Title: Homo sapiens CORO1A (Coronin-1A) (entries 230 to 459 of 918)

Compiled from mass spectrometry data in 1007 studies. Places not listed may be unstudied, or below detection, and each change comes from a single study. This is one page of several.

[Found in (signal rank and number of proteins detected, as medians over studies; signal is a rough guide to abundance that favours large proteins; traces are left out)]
• synovial fluid [#180 of 490 (1 study)]
• duodenum [#310 of 1300 (2 studies, 120 to 490)]
• prefrontal cortex [#340 of 1600 (3 studies, 300 to 400)]
• glioblastoma [#560 of 4300 (6 studies, 280 to 3500)]
• high-grade glioma [#520 of 3500 (2 studies, 350 to 680)]
• decidua [#390 of 1900 (1 study)]
• germinal vesicle oocytes [#690 of 6000 (1 study)]
• abdominal aorta [#220 of 600 (1 study)]
• upper respiratory tract swabs (Homo sapiens with Severe acute respiratory syndrome coronavirus 2) [#310 of 1200 (1 study)]
• Mast97 cells [#840 of 8700 (1 study)]
• breast tumor [#520 of 3200 (9 studies, middle half 260 to 760)]
• breast [#440 of 2300 (6 studies, 190 to 940)]
• gastric tumor tissue [#360 of 1500 (1 study)]
• esophagus [#560 of 3400 (5 studies, 290 to 1100)]
• iPSC-derived neuronal cells [#840 of 7600 (1 study)]
• pancreatic tumor stroma [#420 of 1900 (1 study)]
• neurons [#730 of 5800 (1 study)]
• carotid atherosclerotic plaque [#530 of 3000 (2 studies, 350 to 720)]
• sensorimotor cortex [#550 of 3200 (1 study)]
• thyroid [#430 of 1900 (3 studies, 330 to 1100)]
• meninges [#520 of 2800 (2 studies, 470 to 560)]
• exocrine pancreas parenchyma [#490 of 2500 (1 study)]
• cortical plate [#510 of 2600 (1 study)]
• carotid artery [#490 of 2200 (1 study)]
• honeycomb cyst airway [#630 of 3500 (1 study)]
• UT-7 cells [#810 of 5900 (1 study)]
• KCNR cells [#1000 of 8700 (1 study)]
• esophageal epithelium [#540 of 2500 (1 study)]
• double-positive cells [#830 of 5800 (1 study)]
• trigeminal ganglion [#520 of 2300 (1 study)]
• placental villi [#620 of 3200 (1 study)]
• placental villi (Homo sapiens with Zika virus) [#630 of 3200 (1 study)]
• mammary gland [#350 of 950 (1 study)]
• medulloblastoma [#1000 of 7700 (2 studies, 590 to 1400)]
• MEG-01 cells [#980 of 7300 (2 studies, 150 to 1800)]
• telencephalic organoids [#890 of 5900 (1 study)]
• gingiva [#440 of 1400 (1 study)]
• iPSC-derived neural cells [#1100 of 8300 (1 study)]
• jejunal enterocytes [#920 of 6200 (1 study)]
• H441 cells [#1000 of 7600 (3 studies, 520 to 1600)]
• motor cortex [#650 of 3000 (1 study)]
• NCH82 cells [#600 of 2600 (1 study)]
• vertebral bone marrow [#330 of 760 (1 study)]
• midbrain organoids [#790 of 4400 (2 studies, 340 to 1200)]
• substantia nigra [#690 of 3200 (4 studies, 260 to 1100)]
• meningioma [#490 of 1600 (2 studies, 310 to 660)]
• SU.86.86 cells [#1100 of 7900 (1 study)]
• brainstem [#770 of 4000 (1 study)]
• SNU-C5 cells (Homo sapiens with Escherichia coli) [#1200 of 9100 (1 study)]
• cerebellum [#740 of 3700 (5 studies, 400 to 1900)]
• kidney tubules [#860 of 5000 (1 study)]
• cortical organoids [#860 of 4900 (4 studies, 440 to 1800)]
• aortic valve [#770 of 3800 (1 study)]
• occipital cortex [#780 of 3800 (1 study)]
• glomeruli [#780 of 3800 (2 studies, 560 to 1000)]
• prostate [#510 of 1600 (4 studies, 380 to 2600)]
• SNU-C5 cells [#1100 of 8000 (1 study)]
• blood plasma [#350 of 740 (6 studies, 160 to 640)]
• lymph node perfusate [#490 of 1500 (1 study)]
• iPSC-derived midbrain dopaminergic neurons [#1100 of 6800 (2 studies, 1000 to 1200)]
• occipital artery [#860 of 4200 (1 study)]
• subplate [#380 of 830 (1 study)]
• HEL92.1.7 cells [#1000 of 5800 (1 study)]
• D283 Med cells [#1300 of 9600 (1 study)]
• jejunal mucosa [#1100 of 6400 (1 study)]
• DLD-1 cells [#840 of 3800 (8 studies, middle half 690 to 1300)]
• parietal cortex [#830 of 3700 (1 study)]
• mesangial cells [#1100 of 6800 (1 study)]
• tear fluid and conjunctival cells [#460 of 1100 (1 study)]
• luminal progenitor cells [#1100 of 5800 (1 study)]
• SET-2 cells [#1100 of 5900 (1 study)]
• spinal cord [#400 of 820 (1 study)]
• cerebellar white matter [#420 of 890 (1 study)]
• SW1990 cells [#1200 of 7000 (1 study)]
• NCI-H929 cells [#1300 of 8500 (1 study)]
• frontal lobe [#770 of 3000 (1 study)]
• pancreatic tumor epithelium [#800 of 3200 (1 study)]
• HFFF2 cells [#1200 of 6700 (1 study)]
• striatum [#420 of 840 (1 study)]
• visceral adipose tissue [#700 of 2300 (3 studies, 550 to 1100)]
• intestinal epithelial cell monolayers [#1100 of 5500 (1 study)]
• colorectal cancer organoids [#1200 of 6200 (3 studies, 580 to 1600)]
• sural nerve [#450 of 920 (1 study)]
• iPSC-derived cortical neurons [#1100 of 5500 (2 studies, 820 to 1400)]
• skin [#730 of 2400 (14 studies, middle half 430 to 1000)]
• lateral ganglionic eminence [#420 of 770 (1 study)]
• HFFF2 cells (Homo sapiens with Human betaherpesvirus 5) [#1200 of 6800 (1 study)]
• tear fluid [#840 of 3000 (5 studies, 420 to 1300)]
• ABC-1 cells [#890 of 3300 (1 study)]
• intestine [#760 of 2400 (2 studies, 730 to 790)]
• white matter [#700 of 2000 (6 studies, 240 to 1300)]
• dermis [#790 of 2500 (2 studies, 700 to 870)]
• enteroids [#1200 of 6300 (1 study)]
• adrenal gland [#1300 of 6300 (3 studies, 880 to 1700)]
• pancreatic β-like cell spheroids [#790 of 2400 (1 study)]
• kidney [#920 of 3200 (7 studies, 44 to 2000)]
• medial ganglionic eminence [#450 of 760 (1 study)]
• liver [#1100 of 4700 (20 studies, middle half 820 to 1400)]
• colon goblet cells [#1400 of 6800 (1 study)]
• infrarenal aorta [#810 of 2300 (1 study)]
• dorsal subventricular zone [#470 of 770 (1 study)]
• glioblastoma tumor [#960 of 3100 (1 study)]
• femoral artery [#1000 of 3600 (1 study)]
• BT-549 cells [#1500 of 7200 (2 studies, 1200 to 1700)]
• choroid plexus organoids [#1400 of 6300 (1 study)]
• lung airway cells [#660 of 1500 (1 study)]
• subcutaneous adipose tissue [#960 of 3100 (4 studies, 910 to 2200)]
• bile duct [#920 of 2800 (2 studies, 230 to 1600)]
• cerebellar cortex [#600 of 1100 (2 studies, 340 to 850)]
• coronary artery [#530 of 880 (1 study)]
• adrenal medulla [#870 of 2400 (1 study)]
• Huh7 xenograft tumor (Homo sapiens with Mus musculus) [#1200 of 4400 (1 study)]
• NCI-H660 cells [#1800 of 9500 (1 study)]
• thoracic aorta [#1500 of 6800 (1 study)]
• cerebral organoids [#1400 of 6100 (7 studies, 480 to 1900)]
• bronchial epithelial cells (Homo sapiens with Severe acute respiratory syndrome coronavirus 2) [#1300 of 5400 (1 study)]
• Ewing sarcoma xenograft tumors (Homo sapiens with Mus musculus) [#1400 of 5600 (1 study)]
• cortical neurons [#860 of 2200 (1 study)]
• MD55A3 cells [#1600 of 7700 (1 study)]
• LS174T cells [#1500 of 6000 (1 study)]
• iris [#1000 of 2800 (1 study)]
• iPSC-derived neurons [#1600 of 6900 (5 studies, 470 to 1700)]
• pancreas [#1300 of 4500 (5 studies, 1300 to 1900)]
• kidney tubulointerstitium [#1600 of 6800 (1 study)]
• pluripotent stem cell-derived neurons [#1300 of 4100 (1 study)]
• stratum corneum [#1200 of 3500 (1 study)]
• SH-SY5Y cells [#1800 of 7500 (13 studies, middle half 1300 to 2100)]
• limbal epithelial stem cells [#1300 of 4100 (1 study)]
• exocrine pancreas [#1600 of 5800 (2 studies, 1200 to 2000)]
• MCF-7 cells [#1700 of 6400 (21 studies, middle half 890 to 2600)]
• neural progenitor cells [#1800 of 7300 (3 studies, 1400 to 2700)]
• urine [#1000 of 2300 (3 studies, 240 to 1600)]
• bronchial epithelial cells (Homo sapiens with Severe acute respiratory syndrome-related coronavirus) [#1600 of 5400 (1 study)]
• chorionic villi [#850 of 1500 (1 study)]
• mitral valve [#1200 of 3000 (1 study)]
• teratoma [#1300 of 3400 (1 study)]
• placenta [#880 of 1600 (3 studies, 710 to 1300)]
• LS1034 cells [#2000 of 7900 (1 study)]
• A673 cells [#1800 of 6300 (1 study)]
• anus [#1200 of 2600 (1 study)]
• craniopharyngioma [#1400 of 3600 (1 study)]
• medulla oblongata [#1200 of 2900 (1 study)]
• Calu-3 cells (Homo sapiens with Severe acute respiratory syndrome coronavirus 2) [#2000 of 7500 (2 studies, 1200 to 2800)]
• SK-N-SH cells (Homo sapiens with Severe acute respiratory syndrome coronavirus 2) [#1600 of 4600 (1 study)]
• outer annulus fibrosus [#920 of 1500 (1 study)]
• epiretinal membrane [#800 of 1200 (1 study)]
• WaGa cells (Homo sapiens with Merkel cell polyomavirus) [#1500 of 4200 (1 study)]
• appendix [#1100 of 2000 (1 study)]
• jejunal enteroids [#2000 of 6700 (1 study)]
• hematopoietic stem cells [#1400 of 3500 (1 study)]
• SW480 and SW620 cells [#1500 of 3700 (1 study)]
• colon organoids [#1800 of 5400 (2 studies)]
• granulosa cells [#1800 of 5700 (1 study)]
• SK-MEL-147 cells [#2200 of 8000 (1 study)]
• endometrium [#1500 of 4000 (1 study)]
• right atrium [#1800 of 5200 (2 studies, 1700 to 1900)]
• K562 cells [#1900 of 6200 (14 studies, middle half 1200 to 2900)]
• T24 cells [#2200 of 7700 (2 studies, 2000 to 2400)]
• paraganglioma [#1500 of 3500 (1 study)]
• MDA-MB-468 cells [#2100 of 6700 (3 studies, 1500 to 3500)]
• 143B cells [#1700 of 4500 (1 study)]
• NB1 cells [#2300 of 8300 (2 studies, 2300 to 2400)]
• CHME3 cells [#1600 of 3800 (1 study)]
• neuroepithelial stem cells [#1500 of 3200 (1 study)]
• giant cell tumor of bone cells [#2200 of 7000 (1 study)]
• GSC456 glioblastoma stem cells [#2200 of 7000 (1 study)]
• bronchial epithelial cells [#1800 of 4600 (2 studies)]
• Purkinje cells [#1600 of 3400 (1 study)]
• left atrial appendage [#1300 of 2200 (1 study)]
• pancreatic cancer cell lines [#1600 of 3500 (1 study)]
• transplanted colon organoids [#1900 of 4700 (1 study)]
• mesenchymal stem cells [#2400 of 7500 (1 study)]
• iPSC-derived astrocytes (Homo sapiens with JC polyomavirus) [#2400 of 7600 (1 study)]
• neural stem cells [#2500 of 8400 (2 studies, 2100 to 3000)]
• LNCaP AI cells [#2300 of 6700 (1 study)]
• BE(2)-C cells [#2000 of 5400 (2 studies, 1500 to 2600)]
• HT-29 cells [#2500 of 8300 (4 studies, 1700 to 3700)]
• SK-N-BE(2) cells [#2300 of 6600 (2 studies, 1900 to 2600)]
• neuroblastoma cells [#1700 of 3800 (1 study)]
• seminal vesicle [#1200 of 1800 (1 study)]
• SW480 cells [#2400 of 6900 (7 studies, 1000 to 3700)]
• induced pluripotent stem cells [#2500 of 7700 (9 studies, middle half 2400 to 2900)]
• blastocyst [#2200 of 5800 (1 study)]
• mammary epithelial and breast cancer cell lines [#1900 of 4300 (1 study)]
• skin mast cells [#1500 of 2900 (1 study)]
• HUVEC [#2600 of 8500 (3 studies, 2300 to 4500)]
• NCI-H2030 cells [#2300 of 6200 (1 study)]
• HPAF-II cells [#1500 of 2700 (3 studies, 1200 to 1800)]
• temporal artery [#1900 of 4200 (1 study)]
• N/TERT-1 keratinocytes [#2400 of 6900 (1 study)]
• IMR-90 cells [#2500 of 7500 (1 study)]
• KYSE-270 cells [#2700 of 8300 (1 study)]
• right atrial appendage [#1800 of 3900 (1 study)]
• prostate cancer cells [#2900 of 9600 (1 study)]
• BT-474 cells [#2300 of 6100 (3 studies, 2200 to 2700)]
• small airway [#1500 of 2600 (1 study)]
• right ventricle myocardium [#1500 of 2600 (1 study)]
• brain organoids (Homo sapiens with Oropouche virus) [#2200 of 5200 (1 study)]
• SCC13 cells [#2000 of 4400 (1 study)]
• MCF7 and T47D cells [#2600 of 7400 (1 study)]
• RKO cells [#2400 of 6100 (6 studies, 1400 to 2800)]
• myocardium [#1600 of 2800 (1 study)]
• intrahepatic cholangiocarcinoma cell lines [#1600 of 2700 (1 study)]
• TIG-3 cells [#2500 of 6700 (1 study)]
• H1299 cells [#2300 of 5700 (2 studies, 1900 to 2700)]
• neural stem cell spheroids [#1600 of 2600 (1 study)]
• left ventricle myocardium [#1600 of 2700 (2 studies, 1500 to 1700)]
• skin fibroblasts [#2500 of 6300 (2 studies, 2400 to 2500)]
• SK-N-BE(2) cells (Homo sapiens with Human alphaherpesvirus 3) [#2300 of 5600 (1 study)]
• skeletal muscle [#2000 of 4100 (2 studies, 1100 to 2900)]
• ventricular zone [#1600 of 2600 (1 study)]
• T47D cells [#2600 of 6900 (1 study)]
• left ventricle [#2400 of 5600 (4 studies, 1100 to 3200)]
• sperm [#2200 of 5000 (3 studies, 740 to 2400)]
• A375R cells [#2400 of 5600 (1 study)]
• CuFi-5 cells [#1900 of 3700 (1 study)]
• left atrium [#2300 of 5300 (1 study)]
• kidney cortex [#1800 of 3100 (3 studies, 91 to 2400)]
• heart left ventricle [#2700 of 6800 (2 studies, 1700 to 3600)]
• HepAD38 cells [#2200 of 4400 (1 study)]
• Ishikawa cells [#2700 of 6800 (1 study)]
• OVCAR-3 cells [#3100 of 8700 (2 studies, 2700 to 3400)]
• SW620 cells [#2800 of 6800 (3 studies, 1400 to 4700)]
• 22Rv1 cells [#2900 of 7300 (1 study)]
• testis [#2500 of 5700 (1 study)]
• PC-3 cells [#2900 of 7500 (5 studies, 1700 to 3600)]
• brainstem organoids [#1900 of 3000 (1 study)]
• A2780 cells [#2700 of 6100 (2 studies, 2100 to 3200)]
• epidermis [#1800 of 2600 (1 study)]
• VL-17A cells [#2700 of 6100 (1 study)]